## Macaca fascicularis ATP1B1 (Sodium/potassium-transporting ATPase subunit beta-1)

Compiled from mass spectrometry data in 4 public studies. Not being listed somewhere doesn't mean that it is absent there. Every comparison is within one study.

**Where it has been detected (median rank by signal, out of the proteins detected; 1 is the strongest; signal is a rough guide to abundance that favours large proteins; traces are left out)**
• cerebral cortex — no. 65 of 5300 (1 study)
• spinal cord — no. 91 of 5200 (1 study)
• liver — no. 940 of 4300 (1 study)
• cerebrospinal fluid — no. 430 of 640 (1 study)

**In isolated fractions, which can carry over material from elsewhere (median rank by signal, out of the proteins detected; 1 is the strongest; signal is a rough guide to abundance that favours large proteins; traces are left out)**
• cerebral cortex, synaptosomes — no. 25 of 7900 (1 study)